== Proteins co-purifying with tagged Polyhomeotic-proximal from Drosophila melanogaster embryos versus a mock purification ==

Polyhomeotic-proximal (Ph) is a core subunit of canonical Polycomb Repressive Complex 1 (PRC1), which works with PRC2 and PhoRC to keep developmental genes silenced. Embryos expressing Ph with an N-terminal protein A-containing tag were cryo-milled and extracted at low salt without chemical cross-linking, then purified on beads carrying anti-protein A antibody. The same purification from wild-type Oregon-R embryos served as the mock control, so proteins enriched over mock are candidate partners of Ph.

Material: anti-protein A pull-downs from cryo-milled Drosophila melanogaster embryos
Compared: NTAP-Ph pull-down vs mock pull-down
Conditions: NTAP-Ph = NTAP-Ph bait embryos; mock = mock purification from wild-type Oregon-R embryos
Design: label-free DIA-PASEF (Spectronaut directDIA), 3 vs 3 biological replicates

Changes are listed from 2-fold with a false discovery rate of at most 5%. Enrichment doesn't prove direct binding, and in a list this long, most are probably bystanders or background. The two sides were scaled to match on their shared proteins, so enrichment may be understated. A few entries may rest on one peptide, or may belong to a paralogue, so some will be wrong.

Of 2200 proteins tested, 170 were enriched.

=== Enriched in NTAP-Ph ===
Polycomb group protein Pc (Pc) [P26017]: 540-fold, 3/3 agree; Polycomb group protein Psc (Psc) [P35820]: 66-fold, 3/3 agree; Protein O-GlcNAc transferase (sxc) [Q7KJA9]: 9.7-fold, 3/3 agree; Integrator complex subunit 4 (IntS4) [Q9W3E1]: 9.5-fold, 3/3 agree; Polycomb protein Sfmbt (Sfmbt) [Q9VK33]: 8.7-fold, 3/3 agree; ATP-dependent RNA helicase DDX47 (pths) [Q9VIF6]: 7.1-fold, 3/3 agree; Midnolin homolog (stx) [Q8SXD4]: 6.1-fold, 3/3 agree; Endoplasmic reticulum chaperone BiP (Hsc70-3) [P29844]: 6-fold, 3/3 agree; Fmr1, isoform G (Fmr1) [A0A0B4K618]: 5.9-fold, 3/3 agree; Integrator complex subunit 6 (IntS6) [Q9W485]: 5.9-fold, 3/3 agree; RE10350p (CG16917) [Q8IPA7]: 5.7-fold, 3/3 agree; Large ribosomal subunit protein uL3 (RpL3) [O16797]: 5.7-fold, 3/3 agree; RRM domain-containing protein (cg12288) [Q9VJG2]: 5.4-fold, 3/3 agree; Transcription initiation factor TFIID subunit 7 (Taf7) [Q9VHY5]: 5.2-fold, 3/3 agree; Integrator complex subunit 7 (defl) [Q9VT41]: 5-fold, 3/3 agree; Nucleoprotein TPR (Mgtor) [A1Z8P9]: 4.9-fold, 3/3 agree; Small ribosomal subunit protein uS4 (RpS9) [P55935]: 4.8-fold, 3/3 agree; GH03795p (Dmel\CG18178) [Q9VT38]: 4.8-fold, 3/3 agree; Large ribosomal subunit protein eL19 (RpL19) [P36241]: 4.8-fold, 3/3 agree; 60S ribosomal protein L34 (RpL34b) [Q9VHE5]: 4.7-fold, 3/3 agree; GH15225p (Ulp1) [Q9VWK5]: 4.7-fold, 3/3 agree.
Large ribosomal subunit protein eL8 (RpL7A) [P46223]: 4.7-fold, 3/3 agree; Large ribosomal subunit protein uL1 (RpL10Ab) [Q9VTP4]: 4.6-fold, 3/3 agree; Large ribosomal subunit protein uL13 (RpL13A) [Q9VNE9]: 4.6-fold, 3/3 agree; Heat shock 70 kDa protein cognate 4 (Hsc70-4) [P11147]: 4.5-fold, 3/3 agree; Uncharacterized protein, isoform C (Dmel\CG2247) [M9NED4]: 4.5-fold, 3/3 agree; LD11307p (Dmel\CG8545) [A1Z909]: 4.5-fold, 3/3 agree; Large ribosomal subunit protein uL2 (RpL8) [Q9V3G1]: 4.5-fold, 3/3 agree; Ribosome biogenesis protein BRX1 homolog (CG11583) [Q9VZE6]: 4.5-fold, 3/3 agree; 60S ribosomal protein L34 (RpL34a) [Q9VBH8]: 4.4-fold, 3/3 agree; Integrator complex subunit 5 (omd) [Q9VFS6]: 4.3-fold, 3/3 agree; 60S ribosomal protein L6 (RpL6) [Q9V9W2]: 4.2-fold, 3/3 agree; Serine/threonine-protein phosphatase alpha-1 isoform (Pp1alpha-96A) [P48461]: 4.1-fold, 3/3 agree; CCR4-NOT transcription complex subunit 7 (Pop2) [A0A6M3Q6V5]: 4.1-fold, 3/3 agree; Large ribosomal subunit protein eL18 (RpL18) [Q9VS34]: 4.1-fold, 3/3 agree; Histone acetyltransferase (enok) [Q9W1A9]: 4-fold, 3/3 agree; Integrator complex subunit 1 (IntS1) [Q9W1C5]: 4-fold, 3/3 agree; LD15904p (pzg) [Q9VP57]: 4-fold, 3/3 agree; Chromodomain-helicase-DNA-binding protein Mi-2 homolog (Mi-2) [O97159]: 4-fold, 3/3 agree; Mediator of RNA polymerase II transcription subunit 1 (MED1) [Q9VP05]: 4-fold, 3/3 agree; 40S ribosomal protein S24 (RpS24) [Q9W229]: 3.9-fold, 3/3 agree; Integrator complex subunit 3 (IntS3) [Q7PLS8]: 3.9-fold, 3/3 agree.
Large ribosomal subunit protein eL13 (RpL13) [P41126]: 3.9-fold, 3/3 agree; Elongator complex protein 1 (Elp1) [Q9VGK7]: 3.9-fold, 3/3 agree; Large ribosomal subunit protein uL4 (RpL4) [P09180]: 3.8-fold, 3/3 agree; Ypsilon schachtel, isoform B (yps) [M9NFR5]: 3.8-fold, 3/3 agree; Large ribosomal subunit protein eL32 (RpL32) [P04359]: 3.8-fold, 3/3 agree; GEO07453p1 (RpL26) [Q9VVU2]: 3.8-fold, 3/3 agree; E3 ubiquitin-protein ligase hyd (hyd) [P51592]: 3.7-fold, 3/3 agree; PCI domain-containing protein 2 homolog (PCID2) [Q9VTL1]: 3.7-fold, 3/3 agree; Large ribosomal subunit protein eL20 (RpL18A) [P41093]: 3.7-fold, 3/3 agree; Probable rRNA-processing protein EBP2 homolog (CG1542) [Q9V9Z9]: 3.6-fold, 3/3 agree; Small ribosomal subunit protein uS5 (RpS2) [P31009]: 3.6-fold, 3/3 agree; Large ribosomal subunit protein eL15 (RpL15) [O17445]: 3.6-fold, 3/3 agree; J domain-containing protein CG6693 (CG6693) [Q9VGR7]: 3.6-fold, 3/3 agree; Kinesin-like protein subito (sub) [Q9V877]: 3.5-fold, 3/3 agree; 60S ribosomal protein L35a (RpL35A) [Q9VNB9]: 3.5-fold, 3/3 agree; 60S ribosomal protein L30 (RpL30) [Q9VJ19]: 3.5-fold, 3/3 agree; Tudor domain-containing protein 3 (Tdrd3) [Q9VUH8]: 3.5-fold, 3/3 agree; LD37257p (RAF2) [Q9VV52]: 3.5-fold, 3/3 agree; RNA helicase (mahe) [Q9W3M7]: 3.5-fold, 3/3 agree; Grip71 (Grip71) [Q9VJ57]: 3.5-fold, 3/3 agree; Large ribosomal subunit protein uL30 (RpL7) [P32100]: 3.5-fold, 3/3 agree.
Dynein light chain 1, cytoplasmic (ctp) [Q24117]: 3.5-fold, 3/3 agree; 60S ribosomal protein L27 (RpL27) [Q9VBN5]: 3.4-fold, 3/3 agree; Polyadenylate-binding protein 2 (Pabp2) [Q7KNF2]: 3.4-fold, 3/3 agree; Glutathione S-transferase D1 (GstD1) [P20432]: 3.4-fold, 3/3 agree; Mediator of RNA polymerase II transcription subunit 14 (MED14) [Q9W0P8]: 3.4-fold, 3/3 agree; Small ribosomal subunit protein eS4 (RpS4) [P41042]: 3.3-fold, 3/3 agree; Small ribosomal subunit protein eS6 (RpS6) [P29327]: 3.3-fold, 3/3 agree; Anaphase-promoting complex subunit 4 (APC4) [E1JJG4]: 3.2-fold, 3/3 agree; RH66388p (Dmel\CG14756) [Q7JRA5]: 3.1-fold, 3/3 agree; FI09619p (Mad1) [Q7KND8]: 3.1-fold, 3/3 agree; Zinc finger CCCH domain-containing protein 15 homolog (CG8635) [Q7JWR9]: 3.1-fold, 3/3 agree; Alhambra, isoform N (Alh) [A0A0B4KF76]: 3.1-fold, 3/3 agree; Serine/threonine-protein kinase polo (polo) [P52304]: 3.1-fold, 3/3 agree; Large ribosomal subunit protein uL16 (RpL10) [O61231]: 3.1-fold, 3/3 agree; Kinesin-like protein Klp61F (Klp61F) [P46863]: 3.1-fold, 3/3 agree; Large ribosomal subunit protein eL31 (RpL31) [Q9V597]: 3.1-fold, 3/3 agree; Zinc-finger protein at 72D, isoform B (Zn72D) [Q86BI3]: 3-fold, 3/3 agree; ATP-dependent RNA helicase p62 (Rm62) [P19109]: 3-fold, 3/3 agree; Large ribosomal subunit protein eL22 (RpL22) [P50887]: 3-fold, 3/3 agree; Stress-activated protein kinase JNK (bsk) [P92208]: 3-fold, 3/3 agree; Mediator of RNA polymerase II transcription subunit 17 (MED17) [Q9VEC1]: 3-fold, 3/3 agree.
Protein argonaute-2 (AGO2) [Q9VUQ5]: 3-fold, 3/3 agree; MEP-1, isoform A (MEP-1) [Q0E8J0]: 2.9-fold, 3/3 agree; LD30155p (lost) [Q9VN21]: 2.9-fold, 3/3 agree; Protein shuttle craft (stc) [P40798]: 2.9-fold, 3/3 agree; Small ribosomal subunit protein uS17 (RpS11) [Q0E9B6]: 2.9-fold, 3/3 agree; FI02109p (lincRNA.1023) [Q9VWC7]: 2.9-fold, 3/3 agree; Brahma associated protein 111kD (Bap111) [Q9W384]: 2.9-fold, 3/3 agree; LD47550p (Dmel\CG1671) [Q7JQT9]: 2.8-fold, 3/3 agree; Large ribosomal subunit protein uL5 (RpL11) [P46222]: 2.8-fold, 3/3 agree; Without children, isoform E (woc) [A0A0B4KHZ0]: 2.8-fold, 3/3 agree; Transcription initiation factor TFIID subunit 6 (Taf6) [P49847]: 2.8-fold, 3/3 agree; Large ribosomal subunit protein uL22 (RpL17) [Q9W3W8]: 2.8-fold, 3/3 agree; Small ribosomal subunit protein eS26 (RpS26) [P13008]: 2.8-fold, 3/3 agree; Large ribosomal subunit protein eL24 (RpL24) [Q9VJY6]: 2.8-fold, 3/3 agree; Relative of woc, isoform C (row) [A0A0B4KER0]: 2.8-fold, 3/3 agree; Small ribosomal subunit protein uS7A (RpS5a) [Q24186]: 2.8-fold, 3/3 agree; Large ribosomal subunit protein eL36 (RpL36) [P49630]: 2.8-fold, 3/3 agree; Large ribosomal subunit protein eL14 (RpL14) [P55841]: 2.7-fold, 3/3 agree; Small ribosomal subunit protein uS11A (RpS14a/RpS14b) [C0HKA0]: 2.7-fold, 3/3 agree; Simjang, isoform D (simj) [M9PET3]: 2.7-fold, 3/3 agree; IGF-II mRNA-binding protein, isoform D (Imp) [Q8IR99]: 2.7-fold, 3/3 agree.
Large ribosomal subunit protein uL15 (RpL27A) [P41092]: 2.7-fold, 3/3 agree; Chromator, isoform A (Chro) [Q86BS3]: 2.6-fold, 3/3 agree; DNA damage-binding protein 1 (pic) [Q9XYZ5]: 2.6-fold, 3/3 agree; Putative rRNA methyltransferase (dSpb1) [Q9VXK5]: 2.6-fold, 3/3 agree; Transcription initiation factor TFIID subunit 2 (Taf2) [Q24325]: 2.6-fold, 3/3 agree; Small ribosomal subunit protein eS1 (RpS3A) [P55830]: 2.6-fold, 3/3 agree; BCL2-associated athanogene 6 (clone) [M9ND57]: 2.6-fold, 3/3 agree; RNA helicase (Dbp21E2) [Q9VPT3]: 2.6-fold, 3/3 agree; Protein FAM98B (Dmel\CG5913) [Q9VBK9]: 2.5-fold, 3/3 agree; Protein groucho (gro) [P16371]: 2.5-fold, 3/3 agree; FI01658p (RpL23A) [Q9W0A8]: 2.5-fold, 3/3 agree; Small ribosomal subunit protein uS3 (RpS3) [Q06559]: 2.5-fold, 3/3 agree; Cullin 3, isoform F (Cul3) [Q8IP45]: 2.5-fold, 3/3 agree; Small ribosomal subunit protein eS8 (RpS8) [Q8MLY8]: 2.4-fold, 3/3 agree; Moira, isoform B (mor) [A0A0B4JDA0]: 2.4-fold, 3/3 agree; DNA-binding protein modulo (mod) [P13469]: 2.4-fold, 3/3 agree; RNA helicase (Mtr4) [Q9Y134]: 2.4-fold, 3/3 agree; Small ribosomal subunit protein uS9 (RpS16) [Q9W237]: 2.4-fold, 3/3 agree; Large ribosomal subunit protein uL14 (RpL23) [P48159]: 2.4-fold, 3/3 agree; F-box-like/WD repeat-containing protein ebi (ebi) [Q95RJ9]: 2.4-fold, 3/3 agree; Replication factor C subunit 1 (Gnf1) [P35600]: 2.4-fold, 3/3 agree.
RE70333p (cg1316) [Q9VZE4]: 2.4-fold, 3/3 agree; Replication factor C subunit 3 (RfC3) [Q9VKW3]: 2.4-fold, 3/3 agree; WD repeat-containing protein 55 homolog (Ctf4) [Q494K2]: 2.3-fold, 3/3 agree; DNA repair protein RAD50 (rad50) [Q9W252]: 2.3-fold, 3/3 agree; RNA helicase (DmRH5) [Q8MZI3]: 2.3-fold, 3/3 agree; GH22837p (neo) [Q9VAG2]: 2.3-fold, 3/3 agree; Ubiquitin carboxyl-terminal hydrolase 7 (Usp7) [Q9VYQ8]: 2.2-fold, 3/3 agree; Protein lingerer (lig) [Q86S05]: 2.2-fold, 3/3 agree; Lethal (3) 80Fj, isoform A (l(3)80Fj) [Q7PLL6]: 2.2-fold, 3/3 agree; DNA-directed RNA polymerase II subunit RPB1 (Polr2A) [P04052]: 2.2-fold, 3/3 agree; Dodeca-satellite-binding protein 1, isoform A (Dp1) [Q7KN75]: 2.2-fold, 3/3 agree; SD06613p (vig2) [Q960D3]: 2.2-fold, 3/3 agree; Uncharacterized protein, isoform I (Dmel\CG43736) [M9PGK3]: 2.2-fold, 3/3 agree; RE15579p (tyn) [Q8MS37]: 2.2-fold, 3/3 agree; Multifunctional protein r (r) [P05990]: 2.2-fold, 3/3 agree; Caprin homolog (Capr) [Q9I7D3]: 2.2-fold, 3/3 agree; 40S ribosomal protein S15 (RpS15) [Q7JZW2]: 2.2-fold, 3/3 agree; 60S ribosomal protein L21 (RpL21) [Q9V9M7]: 2.2-fold, 3/3 agree; LD07162p (vig) [Q9V426]: 2.1-fold, 3/3 agree; Zinc finger protein on ecdysone puffs (Pep) [P41073]: 2.1-fold, 3/3 agree; ATP-dependent RNA helicase bel (bel) [Q9VHP0]: 2.1-fold, 3/3 agree.
RNA-binding protein squid (sqd) [Q08473]: 2.1-fold, 3/3 agree; Small ribosomal subunit protein eS17 (RpS17) [P17704]: 2.1-fold, 3/3 agree; Small ribosomal subunit protein eS19A (RpS19a) [P39018]: 2-fold, 3/3 agree; Large ribosomal subunit protein uL6 (RpL9) [P50882]: 2-fold, 3/3 agree; Serine/threonine-protein phosphatase alpha-2 isoform (Pp1-87B) [P12982]: 2-fold, 3/3 agree; AT27578p (rin) [Q9VFT4]: 2-fold, 3/3 agree.

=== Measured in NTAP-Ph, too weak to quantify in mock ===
E3 ubiquitin-protein ligase RING1 (Sce) [Q9VB08]: 3/3 replicates; Polyhomeotic-proximal chromatin protein (ph-p) [P39769]: 3/3 replicates; Polycomb protein Scm (Scm) [Q9VHA0]: 3/3 replicates; GDP-mannose 4,6 dehydratase (Gmd) [Q9VMW9]: 3/3 replicates; Polycomb protein Pcl (Pcl) [Q24459]: 3/3 replicates; Integrator complex subunit 12 (IntS12) [Q9VBB3]: 3/3 replicates; Centrocortin, isoform A (Cen) [Q9VIK6]: 3/3 replicates; Morpheyus, isoform A (mey) [Q9V9X1]: 3/3 replicates; Transcription initiation factor TFIID subunit 12 (Taf12) [P49905]: 3/3 replicates; Uncharacterized protein, isoform B (Dmel\CG13373) [A8JUS8]: 3/3 replicates; Putative SERF-like protein (CG17931) [Q9VEW2]: 3/3 replicates; Mediator of RNA polymerase II transcription subunit 9 (MED9) [A1ZB42]: 3/3 replicates; LD17911p (EG:17E2.1) [Q9W511]: 3/3 replicates; Wiskott-Aldrich syndrome protein family member (SCAR) [F2FB81]: 3/3 replicates; Ribosomal RNA processing protein 1 homolog (Nnp-1) [Q9VJZ7]: 3/3 replicates; Regulatory protein zeste (Dmel\CG3995) [Q9VEP0]: 3/3 replicates; Pebble, isoform E (pbl) [A8JNN0]: 3/3 replicates.

Core canonical PRC1 subunits (Pc, Psc, Sce) and the PRC1 accessory subunit Scm co-purify strongly with the Ph bait, together with the PRC2.1 accessory subunit Pcl, the PhoRC subunit Sfmbt and the O-GlcNAc transferase Sxc. Pcl is thought to be held in the assembly by binding of its Tudor domain to the N-terminal FCS finger of Scm. Ribosomal proteins and Hsc70 chaperones are only moderately enriched and are typical background in native pull-downs; Integrator and TFIID subunits are also enriched, but their link to Polycomb complexes is untested.